== GRXS12, Monothiol glutaredoxin-S12, chloroplastic in Oryza sativa [Q2QX01] ==

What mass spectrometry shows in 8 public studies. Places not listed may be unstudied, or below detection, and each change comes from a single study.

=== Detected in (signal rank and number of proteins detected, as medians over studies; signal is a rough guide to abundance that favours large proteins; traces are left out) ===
  leaf (Oryza sativa with Magnaporthe oryzae): rank 690 of 2300 (1 study)
  seedling: rank 1100 of 4200 (1 study)
  leaf: rank 1500 of 6800 (6 studies, 230 to 3500)
  shoot: rank 2600 of 4300 (1 study)
  shoot (Oryza sativa with Rhizoctonia solani): rank 2600 of 4300 (1 study)
  seed: rank 3700 of 6000 (1 study)